## LOC107909225 GTP-binding nuclear protein, Gossypium hirsutum

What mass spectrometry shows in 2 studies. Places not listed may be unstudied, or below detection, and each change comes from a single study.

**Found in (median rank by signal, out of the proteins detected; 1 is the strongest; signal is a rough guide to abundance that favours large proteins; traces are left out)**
- pollen, tetrad stage; #11 of 4400 (1 study)
- anther; #26 of 3100 (1 study)
- pollen, uninucleate microspore stage; #39 of 4400 (1 study)
- pollen, binucleate microspore stage; #64 of 4500 (1 study)
- leaf; #130 of 3000 (1 study)
- mature pollen; #160 of 4400 (1 study)
- pollen; #310 of 810 (1 study)